Title: PS 18:2_18:2

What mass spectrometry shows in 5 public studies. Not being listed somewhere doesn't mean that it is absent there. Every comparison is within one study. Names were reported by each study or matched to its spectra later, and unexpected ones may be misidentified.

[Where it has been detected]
* liver (Mus musculus) | 2 studies
* HCT116 spheroids (Homo sapiens) | 1 study
* HT-29 spheroids (Homo sapiens) | 1 study
* Hep3B cells (Homo sapiens) | 1 study
* liver (Macaca fascicularis) | 1 study
* blood serum (Macaca fascicularis) | 1 study
* hepatic portal vein serum (Macaca fascicularis) | 1 study

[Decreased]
* chronic 10% CCl4 vs olive oil control [liver of adult male mice]: 1.5× (n=6)